H(+)/Cl(-) exchange transporter 5 (Clcn5) in Mus musculus

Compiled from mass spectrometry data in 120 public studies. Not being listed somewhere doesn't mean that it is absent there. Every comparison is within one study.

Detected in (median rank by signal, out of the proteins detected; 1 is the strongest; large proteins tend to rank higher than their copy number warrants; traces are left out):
  MIN6 cells: no. 960 of 8300 (1 study)
  hepatoma cells: no. 1900 of 8600 (1 study)
  mini-oocytes: no. 1700 of 6000 (1 study)
  kidney tubules: no. 1800 of 6100 (2 studies, 1700 to 1900)
  podocytes: no. 2000 of 7400 (1 study)
  pancreas: no. 2200 of 7900 (1 study)
  C2C12 cells: no. 1900 of 6100 (2 studies, 1600 to 2200)
  primary myoblasts: no. 1800 of 5000 (2 studies, 1700 to 1900)
  pancreatic cancer cells: no. 2400 of 7100 (1 study)
  C2C12 myotubes: no. 2100 of 5300 (2 studies, 1900 to 2300)
  Hepa 1-6 cells: no. 2600 of 7800 (1 study)
  full-grown oocytes: no. 1900 of 3800 (2 studies, 1400 to 2400)
  B16-F10 cells: no. 2700 of 7400 (1 study)
  fibroblasts: no. 2900 of 7900 (1 study)
  oocytes: no. 2300 of 4800 (2 studies)
  muscle stem cells: no. 2800 of 6900 (1 study)
  granulosa cells: no. 2000 of 3200 (1 study)
  KP-1 cells: no. 2100 of 3600 (1 study)
  late 2-cell embryo: no. 2600 of 5200 (2 studies, 2600 to 2700)
  MII oocytes: no. 2700 of 5200 (2 studies, 2600 to 2800)
  BV-2 cells: no. 3300 of 8100 (1 study)
  KPK cells: no. 2300 of 3700 (1 study)
  embryo: no. 2800 of 5400 (2 studies, 2100 to 3400)
  kidney: no. 2900 of 5800 (14 studies, middle half 2100 to 3500)
  late 1-cell embryo: no. 2900 of 5200 (2 studies, 2800 to 2900)
  NIH-3T3 cells: no. 3300 of 6800 (2 studies, 2800 to 3800)
  spleen: no. 3700 of 8300 (2 studies, 2500 to 5000)
  embryonic fibroblasts: no. 3400 of 6800 (14 studies, middle half 2300 to 4500)
  microglia: no. 3400 of 6600 (4 studies, 2900 to 5100)
  bone marrow-derived macrophages: no. 3400 of 6300 (6 studies, 2700 to 4000)
  ovary: no. 3800 of 7900 (1 study)
  macrophages: no. 3200 of 5500 (2 studies, 3000 to 3500)
  T-cell blasts: no. 2800 of 4100 (1 study)
  testis: no. 3900 of 7800 (2 studies, 3100 to 4600)
  preosteoclasts: no. 3300 of 5600 (1 study)
  small cell lung cancer cells: no. 3400 of 5700 (1 study)
  spermatocytes: no. 3800 of 7000 (1 study)
  Neuro-2a cells: no. 3900 of 7200 (2 studies, 3800 to 3900)
  MEF cells: no. 3300 of 5100 (1 study)
  liver sinusoidal endothelial cells: no. 3800 of 6500 (1 study)
  somites: no. 4100 of 7500 (1 study)
  spermatogonia: no. 4100 of 7300 (1 study)
  cancer-associated fibroblasts: no. 3600 of 5500 (1 study)
  pancreatic islets: no. 4500 of 8500 (2 studies, 4300 to 4600)
  LM3 cells: no. 3700 of 5800 (1 study)
  CD8+ T cells: no. 4200 of 7200 (2 studies, 3600 to 4800)
  anterior presomitic mesoderm: no. 4300 of 7500 (1 study)
  liver: no. 4300 of 7100 (3 studies, 2900 to 4300)
  cardiac outflow tract: no. 4000 of 6200 (1 study)
  MH22a cells: no. 4000 of 6300 (1 study)
  bone marrow inflammatory monocytes: no. 4200 of 6700 (1 study)
  cultured microglia: no. 4400 of 7000 (1 study)
  J774A.1 cells: no. 4100 of 5900 (1 study)
  hippocampus: no. 4100 of 5800 (1 study)
  ML-1 cells: no. 4500 of 7000 (1 study)
  primary neurons: no. 5100 of 9200 (1 study)
  mast cells: no. 4400 of 6600 (1 study)
  IMG microglial cells: no. 4700 of 7300 (1 study)
  posterior presomitic mesoderm: no. 4700 of 7400 (1 study)
  lung: no. 5100 of 8800 (2 studies, 4400 to 5900)
  B cells: no. 4800 of 7500 (1 study)
  cortical neurons: no. 5300 of 8600 (1 study)
  brain: no. 5300 of 8600 (4 studies, 3200 to 6900)
  spinal cord macrophages: no. 5300 of 8400 (1 study)
  Th2 cells: no. 4900 of 7100 (1 study)
  glomeruli: no. 6300 of 9700 (1 study)

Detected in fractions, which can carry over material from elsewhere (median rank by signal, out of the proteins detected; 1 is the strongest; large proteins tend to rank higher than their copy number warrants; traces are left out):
  kidney, integral membranes: no. 410 of 1700 (1 study)
  bone marrow-derived macrophages, phagosomes: no. 550 of 2100 (1 study)
  striatum, synaptosomes: no. 1400 of 7800 (1 study)
  hepatic stellate cells, membranes: no. 1100 of 3900 (1 study)
  C2C12 cells, cytoplasm: no. 1700 of 6900 (1 study)

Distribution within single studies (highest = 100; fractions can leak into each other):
  kidney 100, liver 45, brain 42
  BV-2 cells 100, cultured microglia 28, microglia 2
  kidney 100, brain 72, liver 30
  fractions of 4T1 cells: motile vesicles 100, blebbisomes 70, 2800 g pellet 67, large extracellular vesicles 46, down to small extracellular vesicles 36

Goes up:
  TLR9 ligand added vs none, in wild-type B cells stimulated with anti-IgM and anti-CD40 [splenic CD23+ B cells from mice, purified and stimulated in vitro]: 1.4-fold (n=4)
  TLR9 ligand added vs none, in Rock1 knockout B cells stimulated with anti-IgM and anti-CD40 [splenic CD23+ B cells from mice, purified and stimulated in vitro]: 1.4-fold (n=4)
  CD3/CD28 activation for 48 h vs non-stimulated, empty vector [primary CD4+ T cells from mice transduced with an empty vector]: 2.4-fold (n=4)
  Usp30 knockout vs wild type, IL-2 maintained [in vitro activated cytotoxic T lymphocytes from mouse, maintained in IL-2]: 1.5-fold (n=4)
  CYLD-deficient vs wild-type, day 3 of reprogramming [mouse embryonic fibroblasts and early iPSC colonies during reprogramming with Yamanaka factors]: 1.5-fold (n=3)
  CYLD-deficient vs wild-type, day 4 of reprogramming [mouse embryonic fibroblasts and early iPSC colonies during reprogramming with Yamanaka factors]: 1.7-fold (n=3)
  Clpp knockout vs control, both with non-targeting siRNA [immortalized mouse embryonic fibroblasts]: 1.7-fold (n=3)
  72 h of epiblast-like cell induction vs untreated [mouse embryonic stem cells (E14TG2a) differentiated towards epiblast-like cells]: 2.4-fold (n=4)
  Elp3 knockout vs control, both with 50 nM rapamycin [mouse EPP2 pancreatic cancer cells with doxycycline-induced Cas9]: 2.4-fold (n=5)
  Lrrc58 siRNA B vs scramble siRNA [primary hepatocytes isolated from mouse liver, cultured]: 1.3-fold (n=5)
  interleukin-4 (24 h) vs untreated, in wild type cells [immortalized adult-derived mouse microglial (IMG) cells]: 1.6-fold (n=3)
  interleukin-4 (24 h) vs untreated, in Kdm5b knockout cells [immortalized adult-derived mouse microglial (IMG) cells]: 1.6-fold (n=3)
  4 weeks vs 1 week of age [kidney of C57BL/6J mice]: 2.4-fold (n=10)
  450 mOsm/l medium vs 350 mOsm/l control, both at 37 °C [quiescent primary lung fibroblasts from mice, grown to confluence in culture]: 1.5-fold (n=2)
  IL-4 vs untreated [cultured primary mouse mast cells]: 2.3-fold (n=4)
  IgE and IL-4 vs untreated [cultured primary mouse mast cells]: 2.4-fold (n=4)
  IL-4 and IL-33 vs untreated [cultured primary mouse mast cells]: 2.2-fold (n=4)
  IgE, IL-4 and IL-33 vs untreated [cultured primary mouse mast cells]: 2.3-fold (n=4)
  osmotic stress (sucrose 450 mosm/L, 24 h) vs control medium, both mock transfected [mouse embryonic fibroblast (MEF) cells]: 2.7-fold (n=5)
  osmotic stress (sucrose 450 mosm/L, 24 h) vs control medium, both Bpgm knockdown [mouse embryonic fibroblast (MEF) cells]: 3-fold (n=5)
  beta-cell Vps41 knockout vs floxed control [pancreatic islets of female mice]: 1.8-fold (n=3)
  IFN-γ activation vs resting [phagosomes isolated from RAW264.7 mouse macrophages]: 1.8-fold (n=3)
  imiquimod with vehicle gel vs vehicle gel only [back skin of adult mice]: 1.6-fold (n=6)
  zygotene vs leptotene spermatocytes [sorted male germ cells from mouse testis]: 2-fold (n=3)
  early diplotene vs late pachytene spermatocytes [sorted male germ cells from mouse testis]: 2.4-fold (n=3)

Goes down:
  blastocyst vs full-grown oocyte [blastocysts from C57BL/6J female x PWK/PhJ male mice, cultured in vitro from 8-cell embryos vs full-grown oocytes of C57BL/6J female mice]: 2.9-fold (n=2)
  50 nM rapamycin (40 h) vs DMSO in control cells [mouse EPP2 pancreatic cancer cells with doxycycline-induced Cas9]: 1.9-fold (n=5)
  wild-type Citrobacter rodentium infection vs uninfected [intestinal epithelial cells isolated from the colon of mice]: 1.6-fold (n=2)
  early pachytene vs zygotene spermatocytes [sorted male germ cells from mouse testis]: 2-fold (n=3)

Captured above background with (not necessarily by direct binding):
  anti-TMEM9B pull-down from wild-type vs Tmem9b knockout mice [antibody pull-downs from solubilized mouse brain membranes]: quantified only in TMEM9B WT (n=3)
  10 µM sterculic acid vs vehicle, no LPS [streptavidin pull-downs of biotin-tetrazine clicked proteins from mouse DC2.4 dendritic cells]: 2.1-fold (n=3)
  10 µM sterculic acid vs vehicle, both after 100 ng/mL LPS for 24 h [streptavidin pull-downs of biotin-tetrazine clicked proteins from mouse DC2.4 dendritic cells]: 2-fold (n=3)
  TMEM192-3xHA anti-HA LysoIP vs untagged background, cells without human APOE [anti-HA lysosome immunoprecipitates from mouse Neuro-2a neuroblastoma cells]: 8-fold (n=3)
  Anxa1-Cre APEX2 pull-down vs Cre-negative control, Lrrk2 G2019S vehicle [streptavidin pull-downs of APEX2-biotinylated proteins from the striatum of adult mice with Anxa1-Cre-targeted dopamine axons]: quantified only in G2019S vehicle (n=3)

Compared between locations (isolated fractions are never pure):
  MoVes vs small EVs [extracellular vesicles from mouse 4T1 breast cancer cells]: 3-fold higher (n=3)
  MoVes vs large EVs [extracellular vesicles from mouse 4T1 breast cancer cells]: 1.8-fold higher (n=3)
  kidney vs brain [Mus musculus]: 2.3-fold higher (n=2)
  kidney vs brain [Mus musculus]: 1.4-fold higher (n=2)
  kidney vs liver, ZT10 [Mus musculus nuclear extract]: 5.7-fold higher (n=3)
  liver vs brain [Mus musculus]: 2.4-fold lower (n=2)
  TIS vs parental cell lysate [Mus musculus T-cell blasts]: 5.5-fold higher (n=3)
  exosomes vs parental cell lysate [Mus musculus T-cell blasts]: 4.1-fold higher (n=3)